== bmrA (Multidrug resistance ABC transporter ATP-binding/permease protein BmrA), Bacillus subtilis ==

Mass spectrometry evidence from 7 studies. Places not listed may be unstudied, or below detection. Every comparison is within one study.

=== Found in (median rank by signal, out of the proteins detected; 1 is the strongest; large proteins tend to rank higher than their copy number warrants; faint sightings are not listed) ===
- pellicle biofilm: rank 930 of 2500 (1 study)
- cultured cells: rank 940 of 1700 (6 studies, 750 to 1100)

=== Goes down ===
- Bacillus subtilis PY79 cells with stop codons in rsbRA and rsbS and deletion of other stressosome components | 3% ethanol (60 min) vs untreated, in rsbRA/rsbS stop-codon strain | 1.7× (n=3)